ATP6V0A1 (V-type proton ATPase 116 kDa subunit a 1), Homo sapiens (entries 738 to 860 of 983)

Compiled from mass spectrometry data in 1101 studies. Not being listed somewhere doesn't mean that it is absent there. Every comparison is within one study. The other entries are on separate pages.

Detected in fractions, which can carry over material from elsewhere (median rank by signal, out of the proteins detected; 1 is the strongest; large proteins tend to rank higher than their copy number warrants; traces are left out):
HEK293 cells, chromatin  rank 1200 of 4500 (1 study)
HCT116 cells, nucleus  rank 1300 of 4700 (1 study)
glioblastoma cells, mitochondria-associated membranes  rank 1700 of 7500 (1 study)
fibroblasts, organelles (Homo sapiens with Murine respirovirus)  rank 1600 of 6700 (1 study)
Huh7 cells, cytoplasm  rank 1600 of 5700 (1 study)
fibroblasts, organelles  rank 1700 of 6700 (1 study)

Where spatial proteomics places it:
Golgi apparatus, including endosome and lysosome (UniProt gives cytoplasmic vesicle and clathrin-coated vesicle membrane)  HCC827 cells, MCF7 cells, NCI-H322 cells, U251 cells
plasma membrane (UniProt gives cytoplasmic vesicle and clathrin-coated vesicle membrane)  MRC-5 cells
endoplasmic reticulum (UniProt gives cytoplasmic vesicle and clathrin-coated vesicle membrane)  MRC-5 cells, fibroblasts

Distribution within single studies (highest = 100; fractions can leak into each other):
biliary tract cancer cell lines 100, skin cancer cell lines 80, central nervous system cancer cell lines 78, kidney cancer cell lines 66, down to haematopoietic and lymphoid cancer cell lines 34
hCMEC/D3 cells plasma membrane 100, hCMEC/D3 cells crude membranes 63, HBMEC/ciB cells plasma membrane 57, HBMEC/ciB cells crude membranes 36
T47D cells 100, HCC1419 cells 70, MCF7 cells 64, HCC38 cells 63, down to HCC1143 cells 41
cortical neurons 100, neural progenitor cells 2, induced pluripotent stem cells 1
hepatic stellate cells 100, Kupffer cells 74, hepatocytes 24, liver sinusoidal endothelial cells 15
PL-21 cells 100, Mono-Mac-6 cells 91, THP-1 cells 85, OCI-AML5 cells 83, down to Kasumi-1 cells 7
SK-MEL-1 cells 100, SK-MEL-3 cells 88, G-361 cells 37, SH-4 cells 30, down to RPMI-7951 cells 10
BE-13 cells 100, PEER cells 84, CCRF-SB cells 71, A3 cells 66, down to HAL-01 cells 7
COR-L24 cells 100, SU.86.86 cells 55, KYSE-270 cells 45, TT cells 45
spinal cord 100, cerebellar white matter 44, striatum 39, subplate 35, down to cerebral cortex 21
Caco-2 cells membranes 100, PNT2 cells membranes 74, SK-BR-3 cells membranes 27
fractions of trophectoderm stem cells: extracellular vesicles 100, nanovesicles 78, whole 39
CAL-33 cells 100, HEK293T cells 94, SK-N-AS cells 48, Jurkat cells 32
HEK293T cells 100, RPE1 cells 98, HCT116 cells 71, U2OS cells 6
HLE cells 100, HuH-1 cells 85, PLC/PRF/5 cells 83, HLF cells 67, down to SNU-387 cells 32
K562 cells 100, NCI-H2030 cells 97, MCF7 cells 94, A431 cells 83, down to SK-MEL-147 cells 19
AsPC-1 cells 100, SW1990 cells 80, PANC-1 cells 66, HPAC cells 35, down to Panc 10.05 cells 20
IGROV1 cells 100, JHOC-5 cells 82, ES-2 cells 68, SK-OV-3 cells 68, down to OVSAHO cells 33
bone marrow reticulocytes 100, reticulocytes 44
gastric tumor tissue 100, gastric tumor stroma 20, gastric tumor tissue immune cells 11
K562 cells 100, NOMO-1 cells 49, MOLM-16 cells 15
fractions of HEK293T cells: REEP5-positive ER membrane vesicles 100, microsomes 72, whole 25
fractions of HEK293T cells: SEC61b-positive ER membrane vesicles 100, microsomes 93, whole 31
fractions of MDA-MB-231 cells: motile vesicles 100, large extracellular vesicles 90, blebbisomes 75, small extracellular vesicles 49

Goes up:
human 1BR3-hTERT immortalized fibroblasts | 6 Gy irradiation (48 h) vs untreated, in PBRM1 knockout cells | 1.6-fold (n=2)
human 22Rv1 prostate cancer cells vs human RWPE-1 benign prostate epithelial cells | 22Rv1 prostate cancer cells vs benign RWPE-1 cells, both in MEM | 1.6-fold (n=3)
human A549 lung adenocarcinoma cells pre-treated with interferon alpha | RTCB knockout vs non-targeting control, both pre-treated with interferon alpha | 1.5-fold (n=4)
human bone marrow reticulocytes vs human circulating reticulocytes isolated from peripheral blood | bone marrow (immature) reticulocytes vs circulating reticulocytes | 2.2-fold (n=4)
human cerebral organoids derived from stem cells | day 70 vs day 0 of differentiation | 1.4-fold (n=4)
human cerebral organoids derived from stem cells | day 120 vs day 0 of differentiation | 1.6-fold (n=4)
differentiated epithelial cells of human colon organoids grown in vitro vs stem cells of human colon organoids grown in vitro | differentiated cells vs stem cells | 1.7-fold (n=3)
primary human coronary artery endothelial cells cultured for 7 days | 1% O2 vs 20% O2 for 7 days | 2-fold (n=5)
cortical neurons differentiated from human induced pluripotent stem cells vs neural progenitor cells differentiated from human induced pluripotent stem cells | neurons vs neural progenitor cells | 54-fold (n=6)
10-week cortical organoids differentiated from human induced pluripotent stem cells vs human induced pluripotent stem cells (UCLiOO017-A-1 line) | cortical organoids (IDMA medium) vs undifferentiated iPSCs | 4.1-fold (n=3)
10-week cortical organoids differentiated from human induced pluripotent stem cells vs human induced pluripotent stem cells (UCLiOO017-A-1 line) | cortical organoids (BrainPhys medium) vs undifferentiated iPSCs | 7.9-fold (n=3)
human Daoy medulloblastoma cells | LIN28B siRNA vs non-targeting control siRNA | 1.5-fold (n=3)
human neural stem cells differentiated in culture for 14 days vs human neural stem cells in culture | 14 days of differentiation (PBS) vs undifferentiated | 2.9-fold (n=3)
human neocortex-derived neuroepithelial stem cell cultures | 30 days of differentiation vs undifferentiated stem cells | 2.3-fold (n=3)
human neocortex-derived neuroepithelial stem cell cultures | 60 days of differentiation vs undifferentiated stem cells | 2.2-fold (n=3)
human neocortex-derived neuroepithelial stem cell cultures | 90 days of differentiation vs undifferentiated stem cells | 3.3-fold (n=3)
human neocortex-derived neuroepithelial stem cell cultures | 120 days of differentiation vs undifferentiated stem cells | 1.8-fold (n=2)
pan-cytokeratin-positive keratinocytes laser-microdissected from FFPE skin biopsies of people | toxic epidermal necrolysis vs healthy skin | 2-fold (n=5)
human EW-3 Ewing sarcoma cells with doxycycline-inducible EWSR1-ERG shRNA | doxycycline-induced EWSR1-ERG knockdown vs untreated | 1.8-fold (n=3)
patient-derived GNS166 glioma stem cells | 5 µM DDI199 (48 h) vs untreated | 3-fold (n=3)
patient-derived GNS166 glioma stem cells cultured as adherent neural stem cell cultures | 5 µM FRB44 vs untreated | 1.6-fold (n=4)
patient-derived GNS166 glioma stem cells cultured as adherent neural stem cell cultures | 5 µM FRB56 vs untreated | 1.8-fold (n=4)
human HCC827 lung adenocarcinoma cells | gefitinib-resistant HCC827/GR vs parental HCC827 | 2.1-fold (n=3)
human HCT116 colorectal cancer cells | CSC-enriched spheroids in serum-free 3D culture vs adherent parental cells in serum-containing medium | 3.3-fold (n=3)
human HEK293 wild-type cells | hypoxia (1% O2, 1 week) vs normoxia (21% O2) | 1.7-fold (n=3)
human HEK293T cells | MG132 vs DMSO in cysteine-free medium | 1.9-fold (n=4)
human induced pluripotent stem cells undergoing hepatogenic differentiation | day 12 of hepatogenic differentiation vs day 0 undifferentiated | 3.9-fold (n=4)
human induced pluripotent stem cells undergoing hepatogenic differentiation | day 12 of HC3X differentiation vs day 0 undifferentiated | 7.2-fold (n=4)
human induced pluripotent stem cells undergoing hepatogenic differentiation | day 20 of HC3X differentiation vs day 0 undifferentiated | 5.4-fold (n=4)
human HepG2 cells | simvastatin (25 µM, 48 h) vs vehicle control | 2.1-fold (n=3, technical repeats)
human HL-60 clone 15 cells | sodium butyrate (0.5 mM, 5 days) vs undifferentiated | 1.9-fold (n=4)
human HL-60 clone 15 cells | sodium butyrate plus IL-5 (5 days) vs undifferentiated | 1.7-fold (n=4)
human HT-1080 fibrosarcoma cells | RSL3 vs vehicle (DMSO) | 1.3-fold (n=3)
human HT-1080 cells | PSTK knockout vs wild type | 1.8-fold (n=5)
human HT-1080 cells | PSTK knockout vs wild type, both treated with BSO | 1.6-fold (n=5)
human HT29 colorectal cancer cells | PHD2 and GSTP1 double knockout vs control | 1.6-fold (n=3)
human hTERT RPE-1 retinal pigment epithelial cells | ionizing radiation-induced senescence vs proliferating cells | 2.8-fold (n=4)
human Huh7 hepatoma cells | MERS-CoV infection (24 h) vs mock | 1.3-fold (n=3)
human imBMEP-A immortalized bone marrow erythroid progenitor cells | day 7 vs day 0 of differentiation | 8.4-fold (n=8)
NP-40-insoluble fraction of human IMR90 lung fibroblasts | replicative senescent vs proliferative, both ATP-supplemented | 1.5-fold (n=4)
proliferative early-passage human IMR90 lung fibroblasts | Inflachromene (5 days) vs untreated | 2.3-fold (n=3)
induced hepatocytes differentiated from human iPSCs in culture vs human induced pluripotent stem cells | induced hepatocytes vs iPSCs, both control | 2.9-fold (n=5)
human hiPSC-derived Ngn2-induced neurons vs human hiPSCs | Ngn2-induced neurons (18 days) vs hiPSCs | 8.8-fold (n=2)
human iPSC-derived NGN2-induced glutamatergic neurons | differentiation time point 10 vs time point 1 | 4.6-fold (n=2)
H9 human embryonic stem cells differentiating into induced neurons by NGN2 induction | day 2 vs day 0 of neuronal differentiation | 1.3-fold (n=2)
H9 human embryonic stem cells differentiating into induced neurons by NGN2 induction | day 4 vs day 0 of neuronal differentiation | 1.7-fold (n=2)
H9 human embryonic stem cells differentiating into induced neurons by NGN2 induction | day 6 vs day 0 of neuronal differentiation | 1.9-fold (n=2)
H9 human embryonic stem cells differentiating into induced neurons by NGN2 induction | day 8 vs day 0 of neuronal differentiation | 2.6-fold (n=2); this study has 2 more such comparisons
human iPSC-derived NGN2-induced glial-free excitatory neurons (igNeurons) differentiated from iPSCs | 9 days of differentiation vs undifferentiated iPSCs | 9.6-fold (n=3)
human iPSC-derived NGN2-induced glial-free excitatory neurons (igNeurons) differentiated from iPSCs | day 40 neurons vs undifferentiated iPSCs | 24-fold (n=3)
human H9 embryonic stem cell-derived induced neurons at day 20 of differentiation | ATG12 knockout vs wild type | 1.4-fold (n=4)
human iPSC-derived cells carrying doxycycline-inducible NGN2, cultured feeder-free | day 7 of neuronal induction vs undifferentiated iPSCs | 5.1-fold (n=3)
human iPSC-derived cells carrying doxycycline-inducible NGN2, cultured feeder-free | day 14 of neuronal induction vs undifferentiated iPSCs | 8.5-fold (n=3)
human iPSC-derived cardiomyocytes | day 60 vs day 5 of maturation, wild type | 11-fold (n=3)
human induced pluripotent stem cells differentiated into keratinocytes in culture | day 17 of differentiation vs day 0 | 2.2-fold (n=5)
human KOLF2.1J iPSCs differentiated into neurons in culture | day 7 of neuronal differentiation vs undifferentiated iPSCs | 5-fold (n=5)
human KOLF2.1J iPSCs differentiated into neurons in culture | day 10 of neuronal differentiation vs undifferentiated iPSCs | 6.3-fold (n=5)
human KOLF2.1J iPSCs differentiated into neurons in culture | day 14 of neuronal differentiation vs undifferentiated iPSCs | 8.6-fold (n=5)
human KOLF2.1J iPSCs differentiated into neurons in culture | day 21 of neuronal differentiation vs undifferentiated iPSCs | 11-fold (n=5)
human KOLF2.1J iPSCs differentiated into neurons in culture | day 28 of neuronal differentiation vs undifferentiated iPSCs | 12-fold (n=5)
human NGN3-inducible iPSC-derived neurons (NGN3m line) differentiated in culture | day 5 vs day 0 of doxycycline-induced NGN3 differentiation | 3.3-fold (n=3)
human NGN3-inducible iPSC-derived neurons (NGN3m line) differentiated in culture | day 5 vs day 3 of doxycycline-induced NGN3 differentiation | 2.5-fold (n=3)
human Ff-I01 iPSCs differentiated into hepatocyte-like cells in 2D culture | day 7 of differentiation vs day 0 iPSCs | 1.9-fold (n=3)
human Ff-I01 iPSCs differentiated into hepatocyte-like cells in 2D culture | day 9 of differentiation vs day 0 iPSCs | 2.8-fold (n=3)
human Ff-I01 iPSCs differentiated into hepatocyte-like cells in 2D culture | day 11 of differentiation vs day 0 iPSCs | 4.2-fold (n=3)
human Ff-I01 iPSCs differentiated into hepatocyte-like cells in 2D culture | day 13 of differentiation vs day 0 iPSCs | 7.9-fold (n=3); this study has 2 more such comparisons
human jejunal enteroids derived from adult stem cells | apical-out suspension culture vs Matrigel culture, both in differentiation medium for 6 days | 1.7-fold (n=4)
lysosomes isolated by Lyso-IP from human K562 CRISPRi cells (total lysosomal extract) | MYLIP knockdown vs non-targeting control | 1.3-fold (n=3)
immortalized human KM155C25 skeletal muscle satellite cells | differentiation day 3 (72 h) vs proliferating myoblasts (day -1) | 1.3-fold (n=3)
immortalized human KM155C25 skeletal muscle satellite cells | differentiation day 4 (96 h) vs proliferating myoblasts (day -1) | 1.4-fold (n=3)
liver tissue from patients with hepatocellular carcinoma | hepatocellular carcinoma tumor vs adjacent non-tumor tissue | 2.2-fold (n=124)
formalin-fixed paraffin-embedded liver tissue from patients with hepatocellular carcinoma | lymphocyte-rich hepatocellular carcinoma vs adjacent normal tissue | 1.5-fold (n=13)
immune cell-depleted cell pellets (tumor, hepatocyte and stromal cells) from liver tissue of patients with hepatocellular carcinoma | hepatocellular carcinoma tumor vs adjacent non-tumorous liver | 2.6-fold (n=29)
human LNCaP cells grown in charcoal-stripped serum medium | 10 nM R1881 vs ethanol vehicle | 1.9-fold (n=3)
human LNCaP cells | compound T (48 h) vs DMSO | 1.6-fold (n=3)
human LUHMES cells differentiated towards neurons in culture | day 15 of differentiation vs day 0, wild type | 5.7-fold (n=3)
monocyte-derived myeloid cells from healthy human blood donors vs monocytes from healthy human blood donors | M1 macrophages vs monocytes | 7-fold (n=3)
monocyte-derived myeloid cells from healthy human blood donors vs monocytes from healthy human blood donors | M2 macrophages vs monocytes | 5.9-fold (n=3)
human MCF-7 breast cancer cells | FGF2 (24 h) vs control | 1.5-fold (n=3)
human MCF-7 breast cancer cells | FGF4 (24 h) vs control | 1.6-fold (n=3)
human MCF7 breast cancer cells | STARD7 shRNA knockdown vs control shRNA | 1.6-fold (n=3)
human MDA-MB-231 breast cancer cells | palbociclib (7 days) vs DMSO, in serum-containing medium | 2.2-fold (n=2)
human MDA-MB-231 breast cancer cells | palbociclib (7 days) vs DMSO, serum-free medium for the last 24 h | 2-fold (n=3)
human MDA-MB-435 cells | CPYPP (10 µM, 24 h) vs untreated | 4.9-fold (n=2)
surface proteins of human monocyte-derived macrophages differentiated in culture from CD14+ blood monocytes | interferon gamma (M1 polarisation) vs M-CSF-only control | 1.9-fold (n=2)
human iPSC-derived patterned motor neurons | differentiation time point 10 vs time point 1 | 3.8-fold (n=2)
primary human myotubes differentiated in culture from skeletal muscle myoblasts in serum-free medium | day 10 vs day 1 of differentiation, with IGF1 | 3.7-fold (n=4)
human OCI-Ly18 diffuse large B cell lymphoma cells | DOT1L inhibitor plus EZH2 inhibitor vs DMSO | 1.6-fold (n=4)
human OMM2.5 uveal melanoma cells expressing Cas9 with a doxycycline-inducible CDS2 sgRNA | doxycycline-induced CDS2 knockout vs DMSO vehicle | 1.5-fold (n=3)